## seqA (Negative modulator of initiation of replication) in Escherichia coli

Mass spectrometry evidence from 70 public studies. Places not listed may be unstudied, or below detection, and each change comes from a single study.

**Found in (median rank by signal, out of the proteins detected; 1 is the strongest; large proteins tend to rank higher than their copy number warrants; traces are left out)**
* biofilm [#500 of 2400 (1 study)]
* cultured cells (Escherichia coli with Escherichia virus T7) [#550 of 2700 (1 study)]
* cultured cells (Escherichia coli with Piromyces finnis) [#540 of 1600 (1 study)]
* cultured cells [#570 of 1700 (62 studies, middle half 400 to 650)]
* cultured cells (Escherichia coli with Escherichia phage hildybeyeler) [#690 of 2400 (1 study)]
* cultured cells (Escherichia coli with Eggerthella lenta) [#580 of 1300 (1 study)]
* adhered cells [#520 of 1000 (1 study)]

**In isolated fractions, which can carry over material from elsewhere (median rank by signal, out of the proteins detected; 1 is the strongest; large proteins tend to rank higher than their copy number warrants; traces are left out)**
* cultured cells, membrane vesicles, gradient fraction 11 [#10 of 1900 (1 study)]
* cultured cells, Tris/SDS-soluble fraction [#8 of 650 (1 study)]
* cultured cells, protein aggregates [#78 of 2400 (1 study)]
* cultured cells, membrane vesicles, gradient fraction 10 [#69 of 1100 (1 study)]
* cultured cells, membrane vesicles [#220 of 1500 (1 study)]
* cultured cells, membranes [#340 of 2000 (1 study)]
* cultured cells, inclusion bodies [#300 of 1100 (1 study)]
* cultured cells, insoluble fraction [#440 of 2000 (2 studies, 350 to 530)]
* cultured cells, soluble fraction [#540 of 2100 (1 study)]

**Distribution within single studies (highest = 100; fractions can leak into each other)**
* fractions of cultured cells: membrane vesicles, gradient fraction 11 100, membrane vesicles, gradient fraction 10 32, membrane vesicles 16, membranes 13, down to membrane vesicles, gradient fraction 3 3
* fractions of cultured cells: Tris/SDS-soluble fraction 100

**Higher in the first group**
* 90 min outgrowth vs stationary phase (0 min), in Escherichia coli K-12 cells growing in LB: 4.2-fold (n=2)
* sdsR deletion vs wild type, in Escherichia coli K-12 MG1655 cells grown in Gutnick minimal medium and nitrogen-starved for 24 h: 1.6-fold (n=3)
* hfq deletion vs wild type, in Escherichia coli K-12 MG1655 cells grown in Gutnick minimal medium and nitrogen-starved for 24 h: 1.3-fold (n=3)

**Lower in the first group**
* combined ettA, uup, yheS and ybiT deletion vs wild type, in Escherichia coli BW25113 total proteome: 1.5-fold (n=2)

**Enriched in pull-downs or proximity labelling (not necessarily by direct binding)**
* RpoB-SPA pull-down vs untagged K12 mock pull-down, in anti-FLAG pull-downs from Escherichia coli K12 lysate with TEV elution: quantified only in RpoB bait (n=3, technical repeats)